CFL2 (Cofilin-2), Equus caballus [F7CT91]

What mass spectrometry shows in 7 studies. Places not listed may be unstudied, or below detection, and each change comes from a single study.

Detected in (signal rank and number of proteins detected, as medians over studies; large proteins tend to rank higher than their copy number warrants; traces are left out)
• superficial digital flexor tendon — rank 93 of 4600 (1 study)
• deep digital flexor tendon — rank 100 of 3900 (1 study)
• common digital extensor tendon — rank 100 of 3800 (1 study)
• articular cartilage — rank 200 of 3000 (1 study)
• right ventricle — rank 340 of 4600 (1 study)
• left ventricle — rank 320 of 3600 (2 studies)
• right atrium — rank 350 of 3900 (2 studies, 340 to 370)
• left atrium — rank 320 of 3100 (3 studies, 160 to 390)
• myofibroblasts — rank 630 of 3200 (1 study)
• dental pulp — rank 380 of 880 (1 study)